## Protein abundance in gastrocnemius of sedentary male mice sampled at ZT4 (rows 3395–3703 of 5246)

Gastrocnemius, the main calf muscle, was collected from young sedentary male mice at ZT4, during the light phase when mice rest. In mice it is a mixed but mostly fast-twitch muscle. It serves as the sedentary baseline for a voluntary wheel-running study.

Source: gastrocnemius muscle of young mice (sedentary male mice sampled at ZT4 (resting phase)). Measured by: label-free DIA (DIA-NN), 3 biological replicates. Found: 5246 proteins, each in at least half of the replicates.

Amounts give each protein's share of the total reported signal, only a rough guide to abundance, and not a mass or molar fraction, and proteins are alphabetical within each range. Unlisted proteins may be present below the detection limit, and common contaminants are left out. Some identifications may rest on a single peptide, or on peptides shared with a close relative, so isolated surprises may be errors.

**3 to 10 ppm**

| gene name | protein name |
| --- | --- |
| Abat | 4-aminobutyrate aminotransferase, mitochondrial |
| Abcb1a | ATP-dependent translocase ABCB1 |
| Abcb4 | Phosphatidylcholine translocator ABCB4 |
| Abcc4 | ATP-binding cassette sub-family C member 4 |
| Abraxas2 | BRISC complex subunit Abraxas 2 |
| Acot7 | Cytosolic acyl coenzyme A thioester hydrolase |
| Agpat5 | 1-acyl-sn-glycerol-3-phosphate acyltransferase epsilon |
| Akap9 | A kinase anchor protein 9 |
| Aldoart2 | Fructose-bisphosphate aldolase |
| Anapc4 | Anaphase-promoting complex subunit 4 |
| Arhgap17 | Rho GTPase-activating protein 17 |
| Asb13 | Ankyrin repeat and SOCS box protein 13 |
| Asb16 | Ankyrin repeat and SOCS box protein 16 |
| Ass1 | Argininosuccinate synthase |
| Atg9a | Autophagy-related protein 9A |
| Atp2b3 | Calcium-transporting ATPase |
| Atp6v0a1 | V-type proton ATPase 116 kDa subunit a 1 |
| B3galnt2 | UDP-GalNAc:beta-1,3-N-acetylgalactosaminyltransferase 2 |
| Bdh2 | Dehydrogenase/reductase SDR family member 6 |
| Borcs7 | BLOC-1-related complex subunit 7 |
| Bud31 | Protein BUD31 homolog |
| Celf2 | CUGBP, Elav-like family member 2 |
| Ctf1 | Cardiotrophin-1 |
| Cyp2u1 | Cytochrome P450 2U1 |
| Ddo | D-aspartate oxidase |
| Ddt | D-dopachrome decarboxylase |
| Dhps | Deoxyhypusine synthase |
| Dhx29 | ATP-dependent RNA helicase DHX29 |
| Dnaja1 | DnaJ homolog subfamily A member 1 |
| Dnajc13 | DnaJ heat shock protein family (Hsp40) member C13 |
| Efemp1 | EGF-containing fibulin-like extracellular matrix protein 1 |
| Enpep | Glutamyl aminopeptidase |
| Fbxo3 | F-box only protein 3 |
| Fcgrt | IgG receptor FcRn large subunit p51 |
| Fdxr | NADPH:adrenodoxin oxidoreductase, mitochondrial |
| Fundc1 | FUN14 domain-containing protein 1 |
| Gabarapl2 | Gamma-aminobutyric acid receptor-associated protein-like 2 |
| Gbp9 | cDNA sequence BC057170 |
| Golga2 | Golgin A2 |
| H2ac21 | Histone H2A type 2-B |
| Hif1an | Hypoxia-inducible factor 1-alpha inhibitor |
| Hnrnph3 | Heterogeneous nuclear ribonucleoprotein H3 |
| Htatsf1 | 17S U2 SnRNP complex component HTATSF1 |
| Inpp4a | Inositol polyphosphate-4-phosphatase type I A |
| Inpp4b |  |
| Isca1 | Iron-sulfur cluster assembly 1 homolog, mitochondrial |
| Itfg2 | KICSTOR complex protein ITFG2 |
| Kti12 | Protein KTI12 homolog |
| Lrrc14b | Leucine-rich repeat-containing protein 14B |
| Ly6a | Lymphocyte antigen 6A-2/6E-1 |
| Mia3 | Transport and Golgi organization protein 1 homolog |
| Mms19 | MMS19 nucleotide excision repair protein homolog |
| Mpdu1 | Mannose-P-dolichol utilization defect 1 protein |
| Mrpl33 | Large ribosomal subunit protein bL33m |
| Mrps14 | Small ribosomal subunit protein uS14m |
| Mtln | Mitoregulin |
| Mtmr1 | Phosphatidylinositol-3-phosphate phosphatase MTMR1 |
| Mul1 | Mitochondrial ubiquitin ligase activator of NFKB 1 |
| Myg1 | MYG1 exonuclease |
| Nras | small monomeric GTPase |
| Nudt21 | Cleavage and polyadenylation specificity factor subunit 5 |
| Nup214 | Nuclear pore complex protein Nup214 |
| Nup88 | Nuclear pore complex protein Nup88 |
| Ogfr | Opioid growth factor receptor |
| Osbpl2 | Oxysterol-binding protein-related protein 2 |
| Papln | Papilin |
| Pcm1 | Pericentriolar material 1 protein |
| Pde4a | 3',5'-cyclic-AMP phosphodiesterase 4A |
| Pde4dip | Phosphodiesterase 4D interacting protein (myomegalin) |
| Pdgfrb | Platelet-derived growth factor receptor beta |
| Phyh | Phytanoyl-CoA dioxygenase, peroxisomal |
| Pi4ka | Phosphatidylinositol 4-kinase alpha |
| Pip5k1a | Phosphatidylinositol 4-phosphate 5-kinase type-1 alpha |
| Plbd2 | Putative phospholipase B-like 2 |
| Plcb3 | 1-phosphatidylinositol 4,5-bisphosphate phosphodiesterase beta-3 |
| Pnpla8 | Calcium-independent phospholipase A2-gamma |
| Ppip5k1 | Inositol hexakisphosphate and diphosphoinositol-pentakisphosphate kinase 1 |
| Ppp1r12c | Protein phosphatase 1 regulatory subunit 12C |
| Praf2 | PRA1 family protein 2 |
| Prmt9 | Protein arginine N-methyltransferase 9 |
| Psip1 | PC4 and SFRS1-interacting protein |
| Psmf1 | Proteasome inhibitor PI31 subunit |
| Ptk2 | Focal adhesion kinase 1 |
| Ptp4a1 | Protein tyrosine phosphatase type IVA 1 |
| Rab9a | Ras-related protein Rab-9A |
| Rangap1 | Ran GTPase-activating protein 1 |
| Rapsn | 43 kDa receptor-associated protein of the synapse |
| Rbm39 | RNA-binding protein 39 |
| Rnaset2a/Rnaset2b | Ribonuclease T2-A |
| Rpl3 | Large ribosomal subunit protein uL3 |
| Sacs | Sacsin |
| Scfd2 | Sec1 family domain-containing protein 2 |
| Sec63 | Translocation protein SEC63 homolog |
| Sel1l | Protein sel-1 homolog 1 |
| Sik3 | Serine/threonine-protein kinase SIK3 |
| Slc39a13 | Zinc transporter ZIP13 |
| Smc1a | Structural maintenance of chromosomes protein 1A |
| Smoc2 | SPARC-related modular calcium-binding protein 2 |
| Snrnp40 | U5 small nuclear ribonucleoprotein 40 kDa protein |
| Snrpg | Small nuclear ribonucleoprotein G |
| Snw1 | SNW domain-containing protein 1 |
| Srp14 | Signal recognition particle 14 kDa protein |
| Srpk2 | SRSF protein kinase 2 |
| Srpk3 | SRSF protein kinase 3 |
| Stradb | STE20-related kinase adapter protein beta |
| Styx | Serine/threonine/tyrosine-interacting protein |
| Styxl2 | Serine/threonine/tyrosine-interacting-like protein 2 |
| Supt4h1a/Supt4h1b | Transcription elongation factor SPT4-A |
| Surf1 | Surfeit locus protein 1 |
| Syne2 | Nesprin-2 |
| Tapbp | Tapasin |
| Tex264 | Testis-expressed protein 264 homolog |
| Thap4 | Peroxynitrite isomerase THAP4 |
| Thbs1 | Thrombospondin-1 |
| Tmem177 | Transmembrane protein 177 |
| Tmsb10 | Thymosin beta-10 |
| Tomm40l | Mitochondrial import receptor subunit TOM40B |
| Trappc5 | Trafficking protein particle complex subunit 5 |
| Trappc8 | Trafficking protein particle complex 8 |
| Trmt10c | tRNA methyltransferase 10 homolog C |
| Tsc22d1 | TSC22 domain family protein 1 |
| Tubg1 | Tubulin gamma-1 chain |
| Txnrd3 | Thioredoxin reductase 3 |
| Wasl | Actin nucleation-promoting factor WASL |
| Ythdf3 | YTH domain-containing family protein 3 |

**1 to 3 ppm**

| symbol | description |
| --- | --- |
| Abca9 | ATP-binding cassette sub-family A member 9 |
| Abhd5 | 1-acylglycerol-3-phosphate O-acyltransferase ABHD5 |
| Adam9 | Disintegrin and metalloproteinase domain-containing protein 9 |
| Alas1 | 5-aminolevulinate synthase, non-specific, mitochondrial |
| Alg12 | Dol-P-Man:Man(7)GlcNAc(2)-PP-Dol alpha-1,6-mannosyltransferase |
| Amdhd2 | N-acetylglucosamine-6-phosphate deacetylase |
| Ankfy1 | Rabankyrin-5 |
| Ap3b1 | AP-3 complex subunit beta-1 |
| Ap5s1 | Adaptor-related protein 5 complex, sigma 1 subunit |
| Arfip1 | Arfaptin-1 |
| Arhgef6 | Rho guanine nucleotide exchange factor 6 |
| Armc8 | Armadillo repeat-containing protein 8 |
| Bub3 | Mitotic checkpoint protein BUB3 |
| Ccz1 | Vacuolar fusion protein CCZ1 homolog |
| Cd300lg | CMRF35-like molecule 9 |
| Cdc5l | Cell division cycle 5-like protein |
| Cdh5 | Cadherin-5 |
| Cdk5rap3 | CDK5 regulatory subunit-associated protein 3 |
| Cds2 | Phosphatidate cytidylyltransferase 2 |
| Cebpzos | Protein CEBPZOS |
| Cers1 | Ceramide synthase 1 |
| Chchd5 | Coiled-coil-helix-coiled-coil-helix domain-containing protein 5 |
| Chchd6 | MICOS complex subunit Mic25 |
| Chd4 | Chromodomain-helicase-DNA-binding protein 4 |
| Cherp | Calcium homeostasis endoplasmic reticulum protein |
| Chkb | Choline/ethanolamine kinase |
| Chmp1a | Charged multivesicular body protein 1a |
| Clint1 | Clathrin interactor 1 |
| Col3a1 | Collagen alpha-1(III) chain |
| Cpsf6 | Cleavage and polyadenylation specificity factor subunit 6 |
| Csad | Cysteine sulfinic acid decarboxylase |
| Cyfip1 | Cytoplasmic FMR1-interacting protein 1 |
| Cyp4b1 | Cytochrome P450 4B1 |
| Dctn6 | Dynactin subunit 6 |
| Dennd4b | DENN domain-containing protein 4B |
| Dnajc17 | DnaJ homolog subfamily C member 17 |
| Dnph1 | 5-hydroxymethyl-dUMP N-hydrolase |
| Dph2 | 2-(3-amino-3-carboxypropyl)histidine synthase subunit 2 |
| Dpp8 | Dipeptidyl peptidase 8 |
| Elmod2 | ELMO domain-containing protein 2 |
| Elp1 | Elongator complex protein 1 |
| Elp3 | Elongator complex protein 3 |
| Emc4 | ER membrane protein complex subunit 4 |
| Erc1 | ELKS/Rab6-interacting/CAST family member 1 |
| Exoc5 | Exocyst complex component 5 |
| Exoc6 | Exocyst complex component |
| Fadd | FAS-associated death domain protein |
| Fam241b | Protein FAM241B |
| Fam98c | Family with sequence similarity 98, member C |
| Fbxw5 | F-box/WD repeat-containing protein 5 |
| Fhip2a | FHF complex subunit HOOK interacting protein 2A |
| Fxyd6 | FXYD domain-containing ion transport regulator 6 |
| Gabarap | Gamma-aminobutyric acid receptor-associated protein |
| Gar1 | H/ACA ribonucleoprotein complex subunit 1 |
| Gm45799 | Mitochondrial import inner membrane translocase subunit |
| Gm49804 | Small ribosomal subunit protein eS10 |
| Gnpat | Dihydroxyacetone phosphate acyltransferase |
| Gnpda2 | Glucosamine-6-phosphate deaminase 2 |
| Golga4 | Golgin subfamily A member 4 |
| Golga5 | Golgin subfamily A member 5 |
| Grsf1 | G-rich sequence factor 1 |
| Gstt2 | Glutathione S-transferase theta-2 |
| Gtdc1 | tRNA-queuosine alpha-mannosyltransferase |
| Heatr3 | HEAT repeat-containing protein 3 |
| Hnmt | Histamine N-methyltransferase |
| Ifi204 | Interferon-activable protein 204 |
| Irf2bpl | Probable E3 ubiquitin-protein ligase IRF2BPL |
| Isg15 | Ubiquitin-like protein ISG15 |
| Itsn1 | Intersectin-1 |
| Jak1 | Tyrosine-protein kinase |
| Jpt2 | Jupiter microtubule associated homolog 2 |
| Lgals3bp | Galectin-3-binding protein |
| Lipt2 | Octanoyl-[acyl-carrier-protein]:protein N-octanoyltransferase LIPT2, mitochondrial |
| Lpgat1 | Acyl-CoA:lysophosphatidylglycerol acyltransferase 1 |
| Ltbp4 | Latent transforming growth factor beta binding protein 4 |
| Man2b1 | Lysosomal alpha-mannosidase |
| Masp1 | Mannan-binding lectin serine protease 1 |
| Mfge8 | Lactadherin |
| Mif4gd | MIF4G domain-containing protein |
| Mkln1 | Muskelin |
| Mlst8 | Target of rapamycin complex subunit LST8 |
| Mpp1 | 55 kDa erythrocyte membrane protein |
| Mrps12 | Small ribosomal subunit protein uS12m |
| Mrps21 | Small ribosomal subunit protein bS21m |
| Mrps26 | Small ribosomal subunit protein mS26 |
| Mtg1 | Mitochondrial ribosome-associated GTPase 1 |
| Mtpap | Poly(A) RNA polymerase, mitochondrial |
| Myef2 | Myelin expression factor 2 |
| Myo1b | Unconventional myosin-Ib |
| Ncbp2as2 | Ncbp2 antisense 2 (head to head) |
| Neurl2 | Neuralized-like protein 2 |
| Noa1 | Nitric oxide-associated protein 1 |
| Nos3 | Nitric oxide synthase 3 |
| Nsdhl | Sterol-4-alpha-carboxylate 3-dehydrogenase, decarboxylating |
| Nubp2 | Cytosolic Fe-S cluster assembly factor NUBP2 |
| Nup133 | Nuclear pore complex protein Nup133 |
| P4ha1 | Prolyl 4-hydroxylase subunit alpha-1 |
| Pctp | Phosphatidylcholine transfer protein |
| Pdcd2 | Programmed cell death protein 2 |
| Pf4 | Platelet factor 4 |
| Pigk | GPI-anchor transamidase |
| Plbd1 | Phospholipase B-like 1 |
| Plin1 | Perilipin-1 |
| Pomgnt2 | Protein O-linked-mannose beta-1,4-N-acetylglucosaminyltransferase 2 |
| Ppm1l | Protein phosphatase 1L |
| Ppp1r3d | Protein phosphatase 1 regulatory subunit |
| Prg2 | Bone marrow proteoglycan |
| Prkg1 | cGMP-dependent protein kinase 1 |
| Prmt7 | Protein arginine N-methyltransferase 7 |
| Prorp | Mitochondrial ribonuclease P catalytic subunit |
| Pspc1 | Paraspeckle component 1 |
| Ptdss2 | Phosphatidylserine synthase 2 |
| Ptgis | Prostacyclin synthase |
| Ptgr1 | Prostaglandin reductase 1 |
| Ptpn23 | Tyrosine-protein phosphatase non-receptor type 23 |
| Puf60 | Poly(U)-binding-splicing factor PUF60 |
| Q6ZQL9 | cDNA fis, clone TRACH3022910, highly similar to Mus musculus interferon-g induced GTPase (Gtpi-pending) |
| Qsox1 | Sulfhydryl oxidase 1 |
| Rab3gap1 | Rab3 GTPase-activating protein catalytic subunit |
| Rab3gap2 | Rab3 GTPase-activating protein non-catalytic subunit |
| Rad21 | Double-strand-break repair protein rad21 homolog |
| Ralb | Ras-related protein Ral-B |
| Ranbp10 | Ran-binding protein 10 |
| Ranbp9 | Ran-binding protein 9 |
| Rasip1 | Ras-interacting protein 1 |
| Retn | Resistin |
| Riok3 | Serine/threonine-protein kinase RIO3 |
| Rnf11 | RING finger protein 11 |
| Rnf121 | E3 ubiquitin ligase Rnf121 |
| Rnf170 | E3 ubiquitin-protein ligase RNF170 |
| Rps6kb1 | Ribosomal protein S6 kinase beta-1 |
| Rufy3 | RUN and FYVE domain containing 3 |
| Sart1 | U4/U6.U5 tri-snRNP-associated protein 1 |
| Sart3 | Spliceosome associated factor 3, U4/U6 recycling protein |
| Saysd1 | SAYSvFN domain-containing protein 1 |
| Seh1l | Nucleoporin SEH1 |
| Selenom | Selenoprotein M |
| Senp8 | Sentrin-specific protease 8 |
| Sepsecs | O-phosphoseryl-tRNA(Sec) selenium transferase |
| Serf2 | Small EDRK-rich factor 2 |
| Serinc3 | Serine incorporator 3 |
| Sf3a1 | Splicing factor 3A subunit 1 |
| Sh3glb2 | Endophilin-B2 |
| Shc1 | SHC-transforming protein 1 |
| Slc25a10 | Mitochondrial dicarboxylate carrier |
| Slc25a35 | Solute carrier family 25 member 35 |
| Slc25a46 | Mitochondrial outer membrane protein SLC25A46 |
| Slc27a4 | Long-chain fatty acid transport protein 4 |
| Slc2a1 | Solute carrier family 2, facilitated glucose transporter member 1 |
| Smarcc2 | SWI/SNF related, matrix associated, actin dependent regulator of chromatin, subfamily c, member 2 |
| Smu1 | WD40 repeat-containing protein SMU1 |
| Snx9 | Sorting nexin-9 |
| Spag7 | Sperm-associated antigen 7 |
| Sparc | SPARC |
| Sparcl1 | SPARC-like protein 1 |
| Srm | Spermidine synthase |
| Srsf6 | Serine/arginine-rich splicing factor 6 |
| Ssu72 | RNA polymerase II subunit A C-terminal domain phosphatase SSU72 |
| Stub1 | E3 ubiquitin-protein ligase CHIP |
| Stx17 | Syntaxin-17 |
| Sumf1 | Formylglycine-generating enzyme |
| Tbce | Tubulin-specific chaperone E |
| Tcerg1 | Transcription elongation regulator 1 |
| Tecpr1 | Tectonin beta-propeller repeat-containing protein 1 |
| Them4 | Acyl-coenzyme A thioesterase THEM4 |
| Timm17b | Mitochondrial import inner membrane translocase subunit Tim17-B |
| Tmem186 | Transmembrane protein 186 |
| Tomm7 | Mitochondrial import receptor subunit TOM7 homolog |
| Trabd | TraB domain-containing protein |
| Trappc10 | Trafficking protein particle complex subunit 10 |
| Trappc13 | Trafficking protein particle complex subunit 13 |
| Trim25 | E3 ubiquitin/ISG15 ligase TRIM25 |
| Trim63 | RING-type E3 ubiquitin transferase |
| Tsc2 | Tuberin |
| Twf1 | Twinfilin-1 |
| Txndc9 | Thioredoxin domain-containing protein 9 |
| U2surp | U2 snRNP-associated SURP motif-containing protein |
| Uba5 | Ubiquitin-like modifier-activating enzyme 5 |
| Ubfd1 | Ubiquitin domain-containing protein UBFD1 |
| Ubqln2 | Ubiquilin-2 |
| Usp25 | Ubiquitin carboxyl-terminal hydrolase 25 |
| Wdr11 | WD repeat-containing protein 11 |
| Wdr44 | WD repeat-containing protein 44 |
| Wdr48 | WD repeat-containing protein 48 |